Drosophila melanogaster BEST:GH09876 GH09876p

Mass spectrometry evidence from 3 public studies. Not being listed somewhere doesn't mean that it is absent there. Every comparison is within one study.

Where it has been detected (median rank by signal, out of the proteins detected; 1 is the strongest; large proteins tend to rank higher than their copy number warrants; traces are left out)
- midgut — no. 530 of 1900 (2 studies, 380 to 680)

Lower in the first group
- dissected guts of adult male Drosophila melanogaster; P. entomophila infection (6 h) vs uninfected: 1.8-fold (n=5)
- dissected guts of adult male Drosophila melanogaster; P. entomophila infection (16 h) vs uninfected: 2.4-fold (n=5)
- dissected guts of adult female Drosophila melanogaster; P. entomophila infection (16 h) vs uninfected: 4.5-fold (n=5)